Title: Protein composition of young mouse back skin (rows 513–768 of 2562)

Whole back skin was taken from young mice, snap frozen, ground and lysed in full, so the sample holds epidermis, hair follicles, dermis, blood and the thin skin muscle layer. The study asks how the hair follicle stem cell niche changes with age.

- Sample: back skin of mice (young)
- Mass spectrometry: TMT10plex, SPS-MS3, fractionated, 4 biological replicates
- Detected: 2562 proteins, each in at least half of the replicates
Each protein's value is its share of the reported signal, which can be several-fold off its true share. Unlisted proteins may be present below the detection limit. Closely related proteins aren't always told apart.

513. Rpl14  310 ppm
514. Immt  300 ppm
515. Scel  300 ppm
516. Dmkn  300 ppm
517. Cct8  300 ppm
518. Psmb7  300 ppm
519. Fkbp9  300 ppm
520. Scp2  300 ppm
521. Txn  300 ppm
522. Krt27  300 ppm
523. Serpina3b  300 ppm
524. Myo6  290 ppm
525. Ap2a2  290 ppm
526. Npepps  290 ppm
527. Anp32a  290 ppm
528. Park7  290 ppm
529. Tuba4a  290 ppm
530. Psma3  290 ppm
531. Lrg1  290 ppm
532. Hdgf  290 ppm
533. Glo1  290 ppm
534. S100a14  290 ppm
535. Arhgdia  290 ppm
536. Txndc5  290 ppm
537. Rps19  290 ppm
538. Cox6b1  290 ppm
539. Hnrnph1  290 ppm
540. Dnm2  290 ppm
541. Serpina1b  280 ppm
542. Dctn1  280 ppm
543. Prkar1a  280 ppm
544. Lamp2  280 ppm
545. Matr3  280 ppm
546. Pdhb  280 ppm
547. Rpl15  280 ppm
548. Tmed9  280 ppm
549. Rps6  280 ppm
550. Cox4i1  280 ppm
551. Acta2/Actg2  270 ppm
552. Sfpq  270 ppm
553. Phb2  270 ppm
554. Set  270 ppm
555. Ap2b1  270 ppm
556. Ppa1  270 ppm
557. Nucb2  270 ppm
558. S100a13  270 ppm
559. Ctnnb1  270 ppm
560. Gnai2  270 ppm
561. Dars1  270 ppm
562. Acadvl  270 ppm
563. Akr1a1  270 ppm
564. Serpinb6c  270 ppm
565. Vdac3  270 ppm
566. Strap  270 ppm
567. Tchh  270 ppm
568. Etfb  270 ppm
569. Arg1  260 ppm
570. Psmb4  260 ppm
571. Etfdh  260 ppm
572. Fbln5  260 ppm
573. Rab2a/Rab2b  260 ppm
574. Krtap20-24  260 ppm
575. Uap1l1  260 ppm
576. Rbbp4  260 ppm
577. Cyp2f2  260 ppm
578. Actr1a  260 ppm
579. Rpl10/Rpl10l  260 ppm
580. Uggt1  260 ppm
581. Npl  260 ppm
582. Gpnmb  260 ppm
583. Plin2  260 ppm
584. Ndufs1  260 ppm
585. Ndufa9  250 ppm
586. Rac1/Rac3  250 ppm
587. Gda  250 ppm
588. Eif3a  250 ppm
589. Cd109  250 ppm
590. Hp1bp3  250 ppm
591. Cisd1  250 ppm
592. Rpl18  250 ppm
593. Hnrnpc  250 ppm
594. Tagln  250 ppm
595. Bbox1  250 ppm
596. Acot9/Acot10  250 ppm
597. Rps18  250 ppm
598. Tufm  250 ppm
599. Erp44  250 ppm
600. Pfkp  250 ppm
601. Olfml3  250 ppm
602. P4ha2  250 ppm
603. Aldh6a1  240 ppm
604. Upf1  240 ppm
605. Blmh  240 ppm
606. Glod4  240 ppm
607. Rab11b/Rab11a  240 ppm
608. Actr2  240 ppm
609. Acadm  240 ppm
610. Reep5  240 ppm
611. Hspe1  240 ppm
612. Krt28  240 ppm
613. Dld  240 ppm
614. Cmpk1  240 ppm
615. Rpl38  240 ppm
616. Nampt  240 ppm
617. Rpl18a  240 ppm
618. Echs1  240 ppm
619. Atox1  240 ppm
620. Rab5c  240 ppm
621. Nedd4  240 ppm
622. Ptbp1  240 ppm
623. Gpx3  230 ppm
624. Macf1  230 ppm
625. Tmpo  230 ppm
626. Hsd17b4  230 ppm
627. Orm1/Orm2  230 ppm
628. Ndufa10  230 ppm
629. Tnnc2  230 ppm
630. Serpinb1a  230 ppm
631. Tgm2  230 ppm
632. Lman2  230 ppm
633. Dpysl3  230 ppm
634. Pnp  230 ppm
635. Pdcd6  230 ppm
636. Dusp14  230 ppm
637. Ctnnd1  230 ppm
638. Itih4  230 ppm
639. Sar1a  230 ppm
640. Aldh9a1  230 ppm
641. S100a3  230 ppm
642. Aldh1l2  230 ppm
643. Gstm2  230 ppm
644. Aldh3b2  230 ppm
645. Suclg1  230 ppm
646. Pura  230 ppm
647. Prdx4  220 ppm
648. Esyt1  220 ppm
649. Lrrc47  220 ppm
650. Cand1  220 ppm
651. Ganab  220 ppm
652. Psmc2  220 ppm
653. Caprin1  220 ppm
654. Asprv1  220 ppm
655. Ggct  220 ppm
656. Eprs1  220 ppm
657. Cst6  220 ppm
658. Slc25a4  220 ppm
659. Lta4h  220 ppm
660. Ddx17  220 ppm
661. Macroh2a1  210 ppm
662. Cbr2  210 ppm
663. Apoe  210 ppm
664. Col5a2  210 ppm
665. Rpl8  210 ppm
666. Ugt1a1/Ugt1a9  210 ppm
667. Rbmxl1/Rbmx  210 ppm
668. Cfh  210 ppm
669. Cnn2  210 ppm
670. Psmb1  210 ppm
671. Ehd1  210 ppm
672. Cyc1  210 ppm
673. Sun2  210 ppm
674. Krt31  210 ppm
675. Cox5a  210 ppm
676. Ctsk  210 ppm
677. Klk7  200 ppm
678. Hrg  200 ppm
679. Serpina3n  200 ppm
680. Psma2  200 ppm
681. Dctn2  200 ppm
682. Rpl21  200 ppm
683. Arf1/Arf3/Arf2  200 ppm
684. Pak2  200 ppm
685. Snrpd2  200 ppm
686. Phgdh  200 ppm
687. Capn2  200 ppm
688. Tardbp  200 ppm
689. Csrp1  200 ppm
690. Cbx3  200 ppm
691. Srsf5  200 ppm
692. Eea1  200 ppm
693. Krtap15-1  200 ppm
694. Rpl27a  200 ppm
695. Mtco2  200 ppm
696. Serping1  200 ppm
697. Nucb1  200 ppm
698. Ktn1  200 ppm
699. Ppp1r7  190 ppm
700. Atl3  190 ppm
701. RTRAF  190 ppm
702. Hyou1  190 ppm
703. Srl  190 ppm
704. Tars1  190 ppm
705. Capza2  190 ppm
706. Nop56  190 ppm
707. Aoc3  190 ppm
708. Ppm1g  190 ppm
709. Maob  190 ppm
710. Ssr1  190 ppm
711. Rpsa  190 ppm
712. Ppp2r2a  190 ppm
713. Plin3  190 ppm
714. Thop1  190 ppm
715. Psme2  190 ppm
716. Glrx3  190 ppm
717. Psmc4  190 ppm
718. Ruvbl1  190 ppm
719. Ddx39b  190 ppm
720. Bcat2  190 ppm
721. Pcna  190 ppm
722. Arpc5  190 ppm
723. Psmc1  190 ppm
724. Tpr  180 ppm
725. Ctsa  180 ppm
726. Rps16  180 ppm
727. G3bp1  180 ppm
728. Ehd4  180 ppm
729. Rps24  180 ppm
730. Coro1a  180 ppm
731. Serpinb11  180 ppm
732. Ighg3  180 ppm
733. Clec10a  180 ppm
734. Copg1  180 ppm
735. Eef1b  180 ppm
736. Cyp51a1  180 ppm
737. Hmgb1  180 ppm
738. P4ha1  180 ppm
739. Eif3c  180 ppm
740. Rab18  180 ppm
741. Dhx9  180 ppm
742. Ostf1  180 ppm
743. Gdi1  180 ppm
744. Hsd17b10  180 ppm
745. Camk2d  180 ppm
746. Khsrp  180 ppm
747. Aldh7a1  180 ppm
748. Macroh2a2  180 ppm
749. Decr1  180 ppm
750. Dusp3  170 ppm
751. Ube2i  170 ppm
752. Sun1  170 ppm
753. Dynll2  170 ppm
754. Myom2  170 ppm
755. Rps27/Rps27l  170 ppm
756. Smc3  170 ppm
757. Alyref  170 ppm
758. Sdhb  170 ppm
759. Naca  170 ppm
760. Sod2  170 ppm
761. Uqcrb  170 ppm
762. Atp1b3  170 ppm
763. Krt36  170 ppm
764. Hexb  170 ppm
765. Eif3b  170 ppm
766. Arhgdib  170 ppm
767. Casp14  170 ppm
768. Stip1  170 ppm